# COX6 Cytochrome c oxidase subunit 6, mitochondrial in Candida albicans

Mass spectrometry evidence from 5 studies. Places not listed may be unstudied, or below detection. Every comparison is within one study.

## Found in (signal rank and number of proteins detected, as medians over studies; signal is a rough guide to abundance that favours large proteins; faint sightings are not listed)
bone marrow-derived macrophages (Mus musculus with Candida albicans) — no. 1100 of 9300 (1 study)
cultured cells — no. 760 of 3600 (3 studies, 400 to 1300)

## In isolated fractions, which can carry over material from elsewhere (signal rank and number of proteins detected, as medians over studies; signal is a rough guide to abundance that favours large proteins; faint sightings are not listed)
cultured cells, mitochondria — no. 61 of 2000 (1 study)